**Metabolites identified in Gunpowder green tea leaves (Camellia sinensis)**

Gunpowder green tea, made from Camellia sinensis leaves rolled into small pellets, was extracted and analysed by untargeted liquid chromatography with tandem mass spectrometry as part of a food survey. Compounds were named by library matching of fragment spectra, so only a few of the leaf's metabolites are listed.

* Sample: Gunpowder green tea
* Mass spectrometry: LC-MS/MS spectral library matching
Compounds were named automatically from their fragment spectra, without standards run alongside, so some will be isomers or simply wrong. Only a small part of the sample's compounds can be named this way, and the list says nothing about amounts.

Isoschaftoside; Phenylalanine; Theobromine; Tryptophan; Tyrosine.

Isoschaftoside is a flavone C-glycoside of apigenin, a type of flavonoid reported in tea leaves. Theobromine is a methylxanthine and a precursor of caffeine in the tea plant.